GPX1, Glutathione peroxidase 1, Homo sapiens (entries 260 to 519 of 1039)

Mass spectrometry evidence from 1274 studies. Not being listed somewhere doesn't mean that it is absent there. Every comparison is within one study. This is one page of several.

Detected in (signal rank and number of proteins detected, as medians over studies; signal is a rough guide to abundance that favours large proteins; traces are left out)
• placental villi (Homo sapiens with Zika virus) — #780 of 3200 (1 study)
• stem cell-derived islets — #950 of 4700 (1 study)
• UPMM3 cells — #790 of 3200 (1 study)
• adrenal medulla — #680 of 2400 (1 study)
• KM12 cells — #1100 of 6700 (1 study)
• glomeruli — #870 of 3800 (2 studies, 810 to 920)
• hepatocyte-like cells — #800 of 3300 (1 study)
• white matter — #840 of 3600 (3 studies, 410 to 1000)
• mature scar — #530 of 1400 (1 study)
• SK-N-SH cells (Homo sapiens with Severe acute respiratory syndrome coronavirus 2) — #960 of 4600 (1 study)
• OMM2.3 cells — #810 of 3300 (1 study)
• tumor interstitial fluid — #670 of 2200 (1 study)
• parietal cortex — #860 of 3700 (1 study)
• occipital cortex — #880 of 3800 (1 study)
• colon — #840 of 3500 (8 studies, middle half 780 to 1000)
• glioblastoma — #850 of 3600 (7 studies, 370 to 3000)
• leukocytes — #420 of 880 (1 study)
• CuFi-5 cells — #870 of 3700 (1 study)
• tubulointerstitium — #510 of 1300 (1 study)
• carotid atherosclerotic plaque — #790 of 3000 (2 studies, 760 to 820)
• glomerulus — #620 of 1800 (4 studies, 310 to 1000)
• enteroids — #1100 of 6300 (1 study)
• CD4+CCR6+ T cells — #1000 of 5000 (1 study)
• Huh7 xenograft tumor (Homo sapiens with Mus musculus) — #960 of 4400 (1 study)
• myocardium — #770 of 2800 (1 study)
• mesenchymal stem cells — #1000 of 4800 (4 studies, 930 to 1600)
• melanoma tumor — #760 of 2700 (1 study)
• A1847 cells — #960 of 4400 (1 study)
• gingival crevicular fluid — #430 of 880 (1 study)
• iPSC-derived dopaminergic neurons — #1400 of 8800 (1 study)
• hepatic stellate cells — #1200 of 6400 (1 study)
• skin — #860 of 3400 (11 studies, middle half 770 to 1000)
• neuroepithelial stem cells — #840 of 3200 (1 study)
• epithelial cells — #790 of 2900 (1 study)
• honeycomb cyst airway — #880 of 3500 (1 study)
• colorectal adenoma — #1100 of 5200 (2 studies, 740 to 1400)
• iPSC-derived neurons — #1200 of 6800 (6 studies, 680 to 4800)
• SGBS preadipocytes — #760 of 2600 (1 study)
• OCI-AML3 cells — #980 of 4300 (3 studies, 840 to 1400)
• skeletal muscle — #710 of 2300 (14 studies, middle half 580 to 930)
• epidermis of skin equivalent — #900 of 3700 (1 study)
• kidney cortex — #1000 of 4600 (2 studies, 690 to 1400)
• thyroid — #660 of 1900 (3 studies, 400 to 1100)
• abdominal aorta — #370 of 600 (1 study)
• oral squamous cell carcinoma — #1000 of 4600 (1 study)
• SK-OV-3 cells — #940 of 3900 (5 studies, 500 to 1800)
• N/TERT-1 keratinocytes — #1200 of 6900 (1 study)
• sperm — #870 of 3300 (8 studies, middle half 730 to 950)
• HEK293 Flp-In cells — #1400 of 8400 (1 study)
• skeletal muscle fibers — #700 of 2200 (5 studies, 580 to 2100)
• dorsolateral prefrontal cortex — #810 of 2800 (1 study)
• surgical drain fluid — #620 of 1700 (1 study)
• ReN-derived astrocytes — #730 of 2300 (1 study)
• skin fibroblasts — #1000 of 4500 (5 studies, 67 to 1400)
• MOLM-13 cells — #1200 of 5800 (3 studies, 900 to 1600)
• glioma stem cells — #1300 of 7000 (3 studies, 930 to 1700)
• high-grade glioma — #900 of 3500 (2 studies, 870 to 930)
• mammary gland — #470 of 950 (1 study)
• dermal fibroblasts — #1200 of 5700 (9 studies, middle half 830 to 1500)
• skin organoid epidermis — #1300 of 7100 (1 study)
• infected red blood cells (Plasmodium falciparum with Homo sapiens) — #670 of 1900 (1 study)
• HAP1 cells — #1300 of 7000 (12 studies, middle half 1200 to 2200)
• carotid artery — #730 of 2200 (1 study)
• heart left ventricle — #870 of 3100 (5 studies, 730 to 1800)
• peripheral blood mononuclear cells — #1200 of 5900 (5 studies, 230 to 1400)
• soleus muscle — #1100 of 4700 (2 studies, 850 to 1300)
• OKF6/TERT1 cells — #1000 of 4100 (1 study)
• LS180 cells — #1600 of 11000 (1 study)
• embryonic stem cells — #1300 of 7100 (6 studies, 880 to 4300)
• bone marrow mesenchymal stromal cells — #1100 of 4800 (2 studies, 920 to 1300)
• coronary artery — #480 of 880 (1 study)
• paraganglioma — #940 of 3500 (1 study)
• colon mucosa — #980 of 3700 (4 studies, 510 to 1100)
• patient-derived tumoroids — #1300 of 6600 (1 study)
• epiretinal membrane — #550 of 1200 (1 study)
• intestine — #790 of 2400 (2 studies, 500 to 1100)
• placenta barrier model — #1400 of 7000 (1 study)
• fibroblastic foci — #730 of 2000 (2 studies, 570 to 880)
• substantia nigra — #1200 of 5000 (2 studies, 600 to 1700)
• bile — #730 of 2000 (2 studies, 650 to 810)
• right ventricle myocardium — #840 of 2600 (1 study)
• meninges — #860 of 2800 (2 studies, 520 to 1200)
• urothelial tumoroids — #1000 of 3800 (1 study)
• placenta — #660 of 1600 (3 studies, 440 to 990)
• induced pluripotent stem cells — #1400 of 7000 (20 studies, middle half 1100 to 1500)
• kidney tubules — #1200 of 5000 (1 study)
• anus — #840 of 2600 (1 study)
• prefrontal cortex — #670 of 1600 (3 studies, 610 to 2200)
• blood neutrophils — #1000 of 3900 (8 studies, middle half 790 to 1600)
• lens — #520 of 980 (1 study)
• PL-21 cells — #1300 of 5700 (1 study)
• exocrine pancreas — #1300 of 5800 (2 studies, 980 to 1600)
• cerebellum — #1000 of 3700 (5 studies, 890 to 2200)
• amygdala — #700 of 1700 (1 study)
• olfactory mucosa — #970 of 3300 (1 study)
• brainstem — #1100 of 4000 (1 study)
• hepatocytes — #1000 of 3500 (7 studies, 630 to 1300)
• testicular peritubular cells — #860 of 2600 (2 studies, 790 to 930)
• CD3+ T cells — #950 of 3100 (1 study)
• EBC-1 cells — #1200 of 5000 (2 studies)
• SH-SY5Y cells — #1500 of 7500 (12 studies, middle half 1200 to 1800)
• SW480 cells — #1400 of 6900 (7 studies, 790 to 3500)
• H9 embryonic stem cells — #1200 of 4600 (1 study)
• T24 cells — #1300 of 5700 (3 studies, 890 to 2200)
• cervical squamous cell carcinoma cells — #1400 of 6300 (1 study)
• interventricular septum — #1300 of 5400 (1 study)
• ovary — #1000 of 3600 (2 studies, 760 to 1300)
• 1321N1 cells — #1800 of 11000 (1 study)
• coronary artery smooth muscle cells — #1000 of 3600 (2 studies, 1000 to 1100)
• intestinal organoid monolayers (Homo sapiens with microbial community) — #1400 of 6300 (1 study)
• glioblastoma primary cells — #970 of 3200 (1 study)
• A375 cells — #1300 of 6000 (12 studies, middle half 1200 to 2200)
• NT2 cells — #1400 of 6100 (2 studies, 1300 to 1400)
• tumor — #1400 of 6200 (1 study)
• NB4 cells — #1200 of 4900 (2 studies, 830 to 1600)
• LUHMES cells — #1200 of 4700 (2 studies, 1100 to 1300)
• skull — #1100 of 4200 (2 studies, 480 to 1800)
• H441 cells — #1500 of 7600 (3 studies, 1300 to 1800)
• spleen — #1000 of 3200 (1 study)
• ChiPS4 cells — #1100 of 3900 (1 study)
• T-REx-293 cells — #1500 of 7100 (2 studies, 1300 to 1700)
• hippocampus — #1100 of 4200 (3 studies, 930 to 2100)
• U-87 MG cells — #1500 of 7400 (3 studies, 1500 to 2200)
• colon organoids — #1000 of 3300 (3 studies, 1000 to 1200)
• kidney organoids — #1100 of 3800 (2 studies, 780 to 1400)
• HCA2 fibroblasts — #790 of 2000 (1 study)
• pancreatic islets — #1200 of 4700 (3 studies, 1100 to 1900)
• cancer-associated fibroblasts — #1500 of 6700 (2 studies, 940 to 2000)
• keratinocytes — #1100 of 4100 (6 studies, 290 to 2200)
• cytotrophoblast progenitor cells — #970 of 2900 (1 study)
• gastric tumor tissue — #700 of 1500 (1 study)
• gastric tumor tissue immune cells — #730 of 1600 (1 study)
• EOL-1 cells — #1400 of 5900 (1 study)
• cardiac organoids — #1300 of 5200 (2 studies, 960 to 1700)
• induced regulatory T cells — #1100 of 3500 (1 study)
• craniopharyngioma — #1100 of 3600 (1 study)
• BPH1 cells — #730 of 1600 (1 study)
• SU-DIPGXIII cells — #940 of 2600 (1 study)
• hESC-derived organoids — #1600 of 7200 (1 study)
• olfactory bulb — #1000 of 3000 (2 studies, 760 to 1300)
• SK-MEL-28 cells — #1500 of 7000 (2 studies, 1000 to 2100)
• BT-474 cells — #1400 of 5800 (4 studies, 730 to 2700)
• cardiac fibroblasts — #1000 of 3200 (2 studies, 710 to 1400)
• RD cells — #1600 of 7700 (2 studies, 1600 to 1700)
• SQ20B cells — #1100 of 3200 (1 study)
• OMM2.5 cells — #1100 of 3400 (1 study)
• pluripotent stem cells — #1400 of 5600 (1 study)
• MDA-MB-436 cells — #760 of 1600 (1 study)
• type 2 skeletal muscle fibers — #820 of 1900 (1 study)
• temporal lobe — #1200 of 3800 (1 study)
• small airway — #970 of 2600 (1 study)
• IMR-90 cells — #1600 of 7500 (1 study)
• HFFF2 cells — #1500 of 6700 (1 study)
• infrarenal aorta — #920 of 2300 (1 study)
• bone marrow stromal cells — #1000 of 2800 (2 studies, 920 to 1100)
• HPAC cells — #1500 of 6100 (1 study)
• left ventricle myocardium — #1000 of 2700 (2 studies, 920 to 1100)
• upper respiratory tract swabs (Homo sapiens with Severe acute respiratory syndrome coronavirus 2) — #660 of 1200 (1 study)
• HFF-1 cells — #1400 of 5400 (3 studies, 1200 to 2000)
• heart — #1000 of 2800 (5 studies, 600 to 1500)
• fibroblasts — #1300 of 4700 (3 studies, 1100 to 2100)
• prostate — #970 of 2500 (3 studies, 700 to 1100)
• HSMM-C3 cells — #1200 of 4100 (1 study)
• ileum — #1100 of 3500 (1 study)
• HT-1080 cells — #1800 of 8200 (3 studies, 1100 to 2800)
• CaOV3 cells — #1400 of 5000 (1 study)
• astrocytes (Homo sapiens with Human immunodeficiency virus 1 with Severe acute respiratory syndrome coronavirus 2) — #1500 of 5600 (1 study)
• myoblasts — #1000 of 2700 (2 studies, 690 to 1300)
• maternal-fetal contact region — #680 of 1200 (1 study)
• CD8+ T cells — #1000 of 2600 (3 studies, 950 to 1900)
• urothelial tumor cells — #1200 of 3700 (1 study)
• bone marrow mesenchymal progenitor cells — #1200 of 3500 (1 study)
• LGG275 astrocytoma cells — #1500 of 5300 (1 study)
• AC16 cells — #1600 of 6500 (2 studies)
• metastatic tumor — #910 of 2100 (1 study)
• decidua — #870 of 1900 (1 study)
• oral squamous cell carcinoma tissue — #830 of 1700 (1 study)
• IMR-32 cells — #1100 of 3200 (1 study)
• intracellular in epithelial cells (Pseudomonas aeruginosa with Homo sapiens) — #1300 of 4200 (1 study)
• glioblastoma stem cells — #1100 of 2900 (2 studies, 930 to 1300)
• HL-60 cells — #1500 of 5400 (5 studies, 940 to 1800)
• alveoli — #760 of 1400 (1 study)
• lymphoblastoid cells — #1200 of 3600 (2 studies, 1100 to 1300)
• U251 cells — #1500 of 5400 (3 studies, 1200 to 1900)
• iPSC-derived cortical neurons — #1500 of 5500 (2 studies, 1100 to 1900)
• type 1 skeletal muscle fibers — #880 of 1900 (1 study)
• cultured breast cell line — #1700 of 6900 (1 study)
• brainstem organoids — #1100 of 3000 (1 study)
• nasal mucosa — #1000 of 2400 (2 studies, 570 to 1500)
• SW1990 cells — #1700 of 7000 (1 study)
• SNU-C5 cells (Homo sapiens with Escherichia coli) — #2000 of 9100 (1 study)
• adipose-derived stem cells — #1100 of 3100 (1 study)
• prostate tumor orthograft (Homo sapiens with Mus musculus) — #1100 of 3000 (1 study)
• dermis — #990 of 2300 (3 studies, 470 to 1000)
• Caki-1 cells — #980 of 2200 (1 study)
• NT2-D1 cells — #1400 of 4800 (1 study)
• naive pluripotent stem cells — #1400 of 4300 (1 study)
• esophagus — #1200 of 3400 (5 studies, 630 to 1600)
• cortical neurons — #970 of 2200 (1 study)
• HaCaT cells — #1900 of 8400 (3 studies, 380 to 3200)
• SKOV3-IP1 cells — #1700 of 6300 (1 study)
• SK-N-BE(2)-C cells — #1400 of 4700 (1 study)
• thymus — #1200 of 3100 (1 study)
• temporal cortex — #1500 of 4800 (2 studies, 1200 to 1800)
• JHOC-5 cells — #1700 of 6900 (2 studies, 1600 to 1900)
• iPSC-derived podocytes — #1200 of 3400 (1 study)
• astrocytes — #1300 of 4000 (3 studies, 1100 to 1700)
• SET-2 cells — #1600 of 5900 (1 study)
• ovarian carcinoma — #1400 of 4400 (1 study)
• synovial fibroblasts — #1400 of 4100 (2 studies, 840 to 1900)
• dermal microvascular endothelial cells — #1700 of 6700 (2 studies, 630 to 2800)
• endometrial stromal cells — #760 of 1300 (1 study)
• valve interstitial cells — #1900 of 7600 (1 study)
• ECRF24 cells — #1200 of 3300 (1 study)
• SNU-C5 cells — #1900 of 8000 (1 study)
• gastric tumor stroma — #850 of 1500 (1 study)
• Ewing sarcoma cells — #1900 of 7300 (1 study)
• cortical organoids — #1500 of 4900 (4 studies, 1200 to 2700)
• astrocytes (Homo sapiens with Severe acute respiratory syndrome coronavirus 2) — #1600 of 5600 (1 study)
• iPS cells — #1400 of 3800 (4 studies, 1300 to 1500)
• HMC3 cells — #2000 of 8100 (2 studies, 1900 to 2000)
• OCI-Ly1 cells — #1900 of 7900 (1 study)
• T2 cells — #1500 of 4700 (1 study)
• 22Rv1 cells — #1600 of 5200 (5 studies, 820 to 2900)
• cultured adipocytes — #1700 of 6000 (1 study)
• nasal secretions — #820 of 1400 (1 study)
• GSC456 glioblastoma stem cells — #1800 of 7000 (1 study)
• epidermal keratinocytes — #1200 of 2900 (3 studies, 730 to 1800)
• Ewing sarcoma xenograft tumors (Homo sapiens with Mus musculus) — #1600 of 5600 (1 study)
• blood plasma — #740 of 1100 (2 studies, 650 to 830)
• retina — #1400 of 4100 (2 studies)
• liver microtissues — #800 of 1300 (1 study)
• pancreatic cancer cell lines — #1300 of 3500 (1 study)
• umbilical cord blood — #1000 of 2200 (1 study)
• skeletal muscle myotubes — #1300 of 3400 (2 studies, 1200 to 1400)
• RMG-1 cells — #1100 of 2500 (1 study)
• trigeminal ganglion — #1100 of 2300 (1 study)
• MRC-5 cells — #1300 of 3500 (3 studies, 840 to 2600)
• MelJuSo cells — #1600 of 5000 (2 studies)
• CD4+ CAR-T cells — #1600 of 5100 (1 study)
• U1 cells (Homo sapiens with Human immunodeficiency virus 1) — #1800 of 6400 (1 study)
• pancreatic stellate cells — #820 of 1300 (1 study)
• podocytes — #1200 of 2700 (2 studies, 480 to 1900)
• EA.hy926 cells — #2000 of 7900 (2 studies, 1400 to 2600)
• mitral valve — #1200 of 3000 (1 study)
• pancreatic stroma — #1000 of 2000 (1 study)
• entorhinal cortex — #1600 of 4800 (1 study)
• activated CD4+ T cells — #1300 of 3400 (1 study)
• SUM159PT cells — #1800 of 6000 (4 studies, 830 to 4100)
• RS4;11 cells — #1800 of 5800 (1 study)
• testis — #1400 of 3900 (2 studies, 1300 to 1600)
• prostate tumor xenograft — #890 of 1500 (1 study)
• myotubes — #1200 of 2500 (3 studies, 630 to 1600)
• uterine fluid — #1100 of 2400 (1 study)
• perirhinal cortex — #1600 of 4900 (1 study)
• iPSC-derived cardiomyocyte differentiation culture — #1500 of 4400 (1 study)
• pelvis bone marrow — #1700 of 5500 (1 study)
• THP-1 macrophages (Homo sapiens with Vaccinia virus) — #2000 of 7200 (1 study)
• SCC61 cells — #1400 of 3300 (1 study)
• RH36 cells — #1500 of 4300 (1 study)